ttr-54, TransThyretin-Related family domain in Caenorhabditis elegans [Q22499]

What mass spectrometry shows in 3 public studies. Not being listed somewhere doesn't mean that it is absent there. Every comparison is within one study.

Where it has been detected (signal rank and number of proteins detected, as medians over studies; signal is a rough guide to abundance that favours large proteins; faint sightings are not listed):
• adult worm	rank 580 of 1900 (1 study)

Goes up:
• adult day 10 vs adult day 1, in single whole adult Caenorhabditis elegans worms: quantified only in Day 10 (n=10)
• adult day 10 vs adult day 5, in single whole adult Caenorhabditis elegans worms: 4.6× (n=10)
• day 5 vs day 1 of adulthood, wild type, in whole adult C. elegans worms: 1.9× (n=4)
• day 15 vs day 1 of adulthood, wild type, in whole adult C. elegans worms: 6.3× (n=4)
• adult day 12 vs adult day 2, both control RNAi, in whole adult Caenorhabditis elegans worms fed E. coli HT115: 2.5× (n=5)